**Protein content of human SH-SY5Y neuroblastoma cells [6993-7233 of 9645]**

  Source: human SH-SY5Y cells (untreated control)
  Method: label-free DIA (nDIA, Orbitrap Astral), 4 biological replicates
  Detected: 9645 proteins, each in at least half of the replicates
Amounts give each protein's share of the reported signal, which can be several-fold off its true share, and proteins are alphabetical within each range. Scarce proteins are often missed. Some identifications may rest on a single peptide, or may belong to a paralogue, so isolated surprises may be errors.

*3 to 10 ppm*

| Gene | Accession |
| --- | --- |
| ACAD10 | Q6JQN1 |
| ACOT11 | Q8WXI4 |
| ACP6 | Q9NPH0 |
| AEBP2 | Q6ZN18 |
| ALKBH8 | Q96BT7 |
| AMOTL1 | Q8IY63 |
| ANKRD26 | Q9UPS8 |
| AP5S1 | Q9NUS5 |
| ARHGAP11A | Q6P4F7 |
| ARMH3 | Q5T2E6 |
| ARSA | P15289 |
| ASAP3 | Q8TDY4 |
| ATF2 | P15336 |
| ATP8A1 | Q9Y2Q0 |
| ATRN | O75882 |
| AURKA | O14965 |
| BECN1 | Q14457 |
| BLOC1S6 | Q9UL45 |
| BMERB1 | Q96MC5 |
| BNIP2 | Q12982 |
| BNIP3L | O60238 |
| BTG1 | P62324 |
| BUB1 | O43683 |
| CACNA2D2 | Q9NY47 |
| CACNG4 | Q9UBN1 |
| CALCOCO2 | Q13137 |
| CAPN15 | O75808 |
| CASP8AP2 | Q9UKL3 |
| CCDC120 | Q96HB5 |
| CCDC138 | Q96M89 |
| CCDC32 | Q9BV29 |
| CDC6 | Q99741 |
| CDCA2 | Q69YH5 |
| CDK14 | O94921 |
| CDKN1C | P49918 |
| CENATAC | Q86UT8 |
| CENPI | Q92674 |
| CENPT | Q96BT3 |
| CEP120 | Q8N960 |
| CEP152 | O94986 |
| CFAP410 | O43822 |
| CHDH | Q8NE62 |
| CHKA | P35790 |
| CKS2 | P33552 |
| CLCN6 | P51797 |
| CLIC5 | Q9NZA1 |
| CLUAP1 | Q96AJ1 |
| CMTR2 | Q8IYT2 |
| COL5A1 | P20908 |
| CPT1C | Q8TCG5 |
| CPTP | Q5TA50 |
| CRELD2 | Q6UXH1 |
| CROT | Q9UKG9 |
| CSGALNACT2 | Q8N6G5 |
| DALRD3 | Q5D0E6 |
| DAPK1 | P53355 |
| DCAF15 | Q66K64 |
| DCP2 | Q8IU60 |
| DDX11 | Q96FC9 |
| DGKH | Q86XP1 |
| DGKZ | Q13574 |
| DHX32 | Q7L7V1 |
| DIXDC1 | Q155Q3 |
| DNAJB5 | O75953 |
| DNAJC14 | Q6Y2X3 |
| DPH7 | Q9BTV6 |
| DPY19L4 | Q7Z388 |
| DTX2 | Q86UW9 |
| DYRK1B | Q9Y463 |
| EFNB1 | P98172 |
| ELF1 | P32519 |
| ENTPD5 | O75356 |
| EPSTI1 | Q96J88 |
| ESRRA | P11474 |
| ETV3 | P41162 |
| EXT2 | Q93063 |
| FANCA | O15360 |
| FBN1 | P35555 |
| FBXO4 | Q9UKT5 |
| FBXW11 | Q9UKB1 |
| FLRT3 | Q9NZU0 |
| FOXO3B | A0A2Z4LIS9 |
| FUT11 | Q495W5 |
| FYCO1 | Q9BQS8 |
| GALNT12 | Q8IXK2 |
| GAREM1 | Q9H706 |
| GBA2 | Q9HCG7 |
| GNPTG | Q9UJJ9 |
| GPATCH2 | Q9NW75 |
| GPR108 | Q9NPR9 |
| HIVEP1 | P15822 |
| HMGXB3 | Q12766 |
| IFT122 | Q9HBG6 |
| IFT57 | Q9NWB7 |
| IGFBP2 | P18065 |
| ING5 | Q8WYH8 |
| IQCB1 | Q15051 |
| KANSL2 | Q9H9L4 |
| KAT6B | Q8WYB5 |
| KBTBD6 | Q86V97 |
| KIF3C | O14782 |
| KLHL14 | Q9P2G3 |
| KRT9 | P35527 |
| L1RE1 | Q9UN81 |
| LIMK1 | P53667 |
| LTBP4 | Q8N2S1 |
| MANEAL | Q5VSG8 |
| MAPKBP1 | O60336 |
| MBD4 | O95243 |
| MBNL2 | Q5VZF2 |
| MED21 | Q13503 |
| METTL15P1 | P0C7V9 |
| METTL2A | Q96IZ6 |
| MEX3B | Q6ZN04 |
| MIB2 | Q96AX9 |
| MIF4GD | A9UHW6 |
| MKRN1 | Q9UHC7 |
| MOB3A | Q96BX8 |
| MROH1 | Q8NDA8 |
| MSL1 | Q68DK7 |
| MTCL1 | Q9Y4B5 |
| MTERF1 | Q99551 |
| MTRES1 | Q9P0P8 |
| MXRA5 | Q9NR99 |
| MYBPC2 | Q14324 |
| MYO5C | Q9NQX4 |
| NADSYN1 | Q6IA69 |
| NATD1 | Q8N6N6 |
| NDUFAF6 | Q330K2 |
| NET1 | Q7Z628 |
| NFKBIA | P25963 |
| NIPSNAP3B | Q9BS92 |
| NOS3 | P29474 |
| NSD1 | Q96L73 |
| NUDT6 | P53370 |
| NUS1 | Q96E22 |
| NYNRIN | Q9P2P1 |
| OSTF1 | Q92882 |
| PALD1 | Q9ULE6 |
| PCBP4 | P57723 |
| PDSS2 | Q86YH6 |
| PEX26 | Q7Z412 |
| PHACTR2 | O75167 |
| PKD2 | Q13563 |
| PLEKHA2 | Q9HB19 |
| PLEKHO1 | Q53GL0 |
| PLPP2 | O43688 |
| PLPP6 | Q8IY26 |
| PLTP | P55058 |
| PNPLA2 | Q96AD5 |
| POMT1 | Q9Y6A1 |
| POMT2 | Q9UKY4 |
| PPP2R3B | Q9Y5P8 |
| PRXL2C | Q7RTV5 |
| PSENEN | Q9NZ42 |
| PSTPIP2 | Q9H939 |
| PTPN13 | Q12923 |
| PXMP4 | Q9Y6I8 |
| RAB29 | O14966 |
| RASSF2 | P50749 |
| RFX7 | Q2KHR2 |
| RHOB | P62745 |
| ROBO1 | Q9Y6N7 |
| RPP21 | Q9H633 |
| SCAMP4 | Q969E2 |
| SDC2 | P34741 |
| SDHC | Q99643 |
| SEC22A | Q96IW7 |
| SECISBP2 | Q96T21 |
| SENP8 | Q96LD8 |
| SERPINB9 | P50453 |
| SETD1B | Q9UPS6 |
| SETD5 | Q9C0A6 |
| SEZ6L2 | Q6UXD5 |
| SGO1 | Q5FBB7 |
| SH2B1 | Q9NRF2 |
| SHROOM2 | Q13796 |
| SLC17A5 | Q9NRA2 |
| SLC19A2 | O60779 |
| SLC25A23 | Q9BV35 |
| SLC25A46 | Q96AG3 |
| SLC25A52 | Q3SY17 |
| SLC26A6 | Q9BXS9 |
| SLC35B1 | P78383 |
| SLC35B4 | Q969S0 |
| SLC6A6 | P31641 |
| SLITRK6 | Q9H5Y7 |
| SMURF2 | Q9HAU4 |
| SMYD2 | Q9NRG4 |
| SNX19 | Q92543 |
| SPPL2B | Q8TCT7 |
| SRCIN1 | Q9C0H9 |
| SSR3 | Q9UNL2 |
| ST6GALNAC3 | Q8NDV1 |
| ST8SIA3 | O43173 |
| SUV39H1 | O43463 |
| SUV39H2 | Q9H5I1 |
| SYS1 | Q8N2H4 |
| TAGLN | Q01995 |
| TBC1D14 | Q9P2M4 |
| TBC1D9 | Q6ZT07 |
| TCEAL5 | Q5H9L2 |
| TDRD7 | Q8NHU6 |
| THBS1 | P07996 |
| THEMIS2 | Q5TEJ8 |
| THSD7A | Q9UPZ6 |
| TICRR | Q7Z2Z1 |
| TMEM104 | Q8NE00 |
| TMEM237 | Q96Q45 |
| TMEM63A | O94886 |
| TMEM94 | Q12767 |
| TNIK | Q9UKE5 |
| TOGARAM1 | Q9Y4F4 |
| TPST1 | O60507 |
| TSKU | Q8WUA8 |
| TXNDC16 | Q9P2K2 |
| UBN1 | Q9NPG3 |
| ULK1 | O75385 |
| UNC119 | Q13432 |
| UNC13D | Q70J99 |
| UPF3A | Q9H1J1 |
| USP25 | Q9UHP3 |
| USP33 | Q8TEY7 |
| VAV3 | Q9UKW4 |
| VPS13B | Q7Z7G8 |
| WDTC1 | Q8N5D0 |
| YBEY | P58557 |
| ZBTB17 | Q13105 |
| ZBTB9 | Q96C00 |
| ZCCHC4 | Q9H5U6 |
| ZDHHC17 | Q8IUH5 |
| ZDHHC5 | Q9C0B5 |
| ZFP36L2 | P47974 |
| ZFP82 | Q8N141 |
| ZNF121 | P58317 |
| ZNF3 | P17036 |
| ZNF511 | Q8NB15 |
| ZNF585B | Q52M93 |
| ZNF783 | Q6ZMS7 |
| ZNF98 | A6NK75 |
| ZSCAN18 | Q8TBC5 |